# Saccharomyces cerevisiae TES1 (Peroxisomal acyl-coenzyme A thioester hydrolase 1) [P41903]

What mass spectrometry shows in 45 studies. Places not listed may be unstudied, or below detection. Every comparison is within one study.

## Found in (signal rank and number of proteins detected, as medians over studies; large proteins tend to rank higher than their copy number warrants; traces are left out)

• meiotic cells; no. 1100 of 2600 (1 study)
• colonies; no. 1200 of 2500 (1 study)
• cultured cells; no. 1500 of 3800 (34 studies, middle half 1100 to 2100)

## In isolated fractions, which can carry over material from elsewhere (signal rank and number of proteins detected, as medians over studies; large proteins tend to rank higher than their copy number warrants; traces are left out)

• cultured cells, mitochondria; no. 350 of 2800 (3 studies, 310 to 630)

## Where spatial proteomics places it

• peroxisome; yeast cells

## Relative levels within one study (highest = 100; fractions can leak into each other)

• fractions of cultured cells: 3,000 g pellet 100, 1,000 g pellet 83, 6,000 g pellet 41, 12,000 g pellet 40, down to 24,000 g pellet 24

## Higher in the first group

• tunicamycin (4 h) vs untreated — wild-type Saccharomyces cerevisiae cells grown in SCD medium — 2.8x (n=4)
• tunicamycin (4 h) vs untreated, in rpn4 deletion cells — wild-type Saccharomyces cerevisiae cells grown in SCD medium — 1.5x (n=4)
• 2 ug/ml tunicamycin (3 h) vs untreated — whole-cell homogenate of Saccharomyces cerevisiae (strain SSY122) cells grown in SCD medium — 2.6x (n=3)
• ethanol vs glucose as carbon source, wild type — Saccharomyces cerevisiae cells — 7.7x (n=4)
• oleate vs glucose as carbon source — whole cells of Saccharomyces cerevisiae strain BY4741 — 5.4x (n=4)
• glucose starvation in SC medium for 20 h vs exponential growth in glucose medium — haploid Saccharomyces cerevisiae cells grown in SCD medium — 1.8x (n=4)

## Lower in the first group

• rrp6 deletion vs wild type, both naive — Saccharomyces cerevisiae BY4741 rrp6 deletion cells vs Saccharomyces cerevisiae BY4741 wild-type cells — 1.6x (n=4)
• antimycin A vs no antimycin A, 20 h glucose starvation — haploid Saccharomyces cerevisiae cells grown in SCD medium — 2x (n=4)
• Sam37 S194E,S199E,T201E phosphomimetic mutant vs wild type, both at 37 °C — mitochondria isolated from Saccharomyces cerevisiae YPH499 cells — 1.6x (n=4)

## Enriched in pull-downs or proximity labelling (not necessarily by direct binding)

• HA-PUB1 WT pull-down vs background control pull-down — anti-HA pull-downs from Saccharomyces cerevisiae cell lysates — 18x (n=5)
• Xrn1-TAP eluate vs total cell extract, post-diauxic shift — Xrn1-TAP affinity purifications from Saccharomyces cerevisiae (BY4741 background) vs total cell extracts of Saccharomyces cerevisiae Xrn1-TAP strain (BY4741 background) — 19x (n=3)
• TurboID-V5-Rts3 vs TurboID-V5-Envy — streptavidin pull-downs from biotin-labelled Saccharomyces cerevisiae cells treated with rapamycin (200 ng/ml, 30 min) — 3.4x (n=3)
• TurboID-V5-Rts3 vs NLS-TurboID-V5-Envy — streptavidin pull-downs from biotin-labelled Saccharomyces cerevisiae cells treated with rapamycin (200 ng/ml, 30 min) — 2.5x (n=3)
• Mic60-PA pull-down vs untagged wild-type control — Protein A affinity purifications from Saccharomyces cerevisiae mitochondria — 5.8x (n=4)